Title: Cricetulus griseus Arl3 (ADP-ribosylation factor-like protein 3)

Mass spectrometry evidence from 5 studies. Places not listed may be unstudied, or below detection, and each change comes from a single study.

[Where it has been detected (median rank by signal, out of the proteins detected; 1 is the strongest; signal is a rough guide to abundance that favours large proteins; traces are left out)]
CHO-K1 cells	rank 740 of 3700 (4 studies, 190 to 1600)
CHO-K1GS cells	rank 2800 of 4700 (1 study)

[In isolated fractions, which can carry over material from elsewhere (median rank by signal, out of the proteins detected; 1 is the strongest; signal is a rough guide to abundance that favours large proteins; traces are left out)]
CHO cells, culture medium	rank 370 of 1400 (1 study)